ZMO1563 Salt-induced outer membrane protein, Zymomonas mobilis

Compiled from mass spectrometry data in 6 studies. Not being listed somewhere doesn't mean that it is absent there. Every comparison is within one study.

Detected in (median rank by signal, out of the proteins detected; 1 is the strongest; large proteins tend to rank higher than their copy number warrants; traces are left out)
  cultured cells	no. 1000 of 1500 (4 studies, 760 to 1100)

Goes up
  oxygen exposure for 60 min vs anaerobic time zero [Zymomonas mobilis ZM4 cultures in minimal glucose medium]: 1.5-fold (n=3)
  oxygen exposure for 120 min vs anaerobic time zero [Zymomonas mobilis ZM4 cultures in minimal glucose medium]: 1.9-fold (n=3)
  cellobiose-adapted growth vs glucose growth [cell pellets of Zymomonas mobilis ZM4 expressing Caulobacter crescentus glycosyl hydrolase GH3]: 2-fold (n=3)
  aerobic vs anaerobic growth, rich medium, growth phase [Zymomonas mobilis ZM4 cells grown in rich medium with glucose]: 2-fold (n=3)
  aerobic vs anaerobic growth, rich medium, stationary phase [Zymomonas mobilis ZM4 cells grown in rich medium with glucose]: 2.9-fold (n=3)
  minimal vs rich medium, anaerobic, growth phase [Zymomonas mobilis ZM4 cells grown in minimal medium with glucose vs Zymomonas mobilis ZM4 cells grown in rich medium with glucose]: 1.9-fold (n=3)
  minimal vs rich medium, anaerobic, stationary phase [Zymomonas mobilis ZM4 cells grown in minimal medium with glucose vs Zymomonas mobilis ZM4 cells grown in rich medium with glucose]: 2.8-fold (n=3)
  15 mM NH4Cl added for 120 min vs N2-fixing control without ammonium [anaerobic minimal-medium cultures of Zymomonas mobilis ZM4 grown on glucose]: 1.6-fold (n=2)

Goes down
  lignocellulose-derived inhibitors vs none, late-glucose phase [xylose-utilizing Zymomonas mobilis 2032 cells fermenting synthetic hydrolysate]: 1.7-fold (n=3)
  cellobiose-adapted growth vs glucose growth [extracellular fraction (culture supernatant) of Zymomonas mobilis ZM4 expressing Caulobacter crescentus glycosyl hydrolase GH3]: 1.8-fold (n=3)
  25% hydrolysate vs minimal medium [Zymomonas mobilis ZM4 cultures grown anaerobically]: 1.9-fold (n=3)
  50% hydrolysate vs minimal medium [Zymomonas mobilis ZM4 cultures grown anaerobically]: 2.8-fold (n=3)
  100% hydrolysate vs minimal medium [Zymomonas mobilis ZM4 cultures grown anaerobically]: 3.4-fold (n=3)
  0.15 M isobutanol vs untreated minimal medium [Zymomonas mobilis ZM4 cultures grown anaerobically]: 2.6-fold (n=4)